Title: GLDC Glycine cleavage system P protein in Bos taurus [E1BJQ1]

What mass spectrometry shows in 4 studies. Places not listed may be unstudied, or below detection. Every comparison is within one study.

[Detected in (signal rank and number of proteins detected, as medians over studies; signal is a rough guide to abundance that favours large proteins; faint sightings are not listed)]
* blastocyst; #1000 of 2200 (2 studies, 640 to 1400)
* myoblasts; #2300 of 4800 (1 study)

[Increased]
* blastocyst vs 8-12 cell stage, in pools of 4 in vivo-developed embryos from Holstein donor cows: quantified only in blastocyst (n=4)

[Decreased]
* conventional differentiation medium vs undifferentiated myoblasts in myoblast medium, in primary bovine myoblast lines derived from skeletal muscle and expanded in culture: 3.3× (n=2)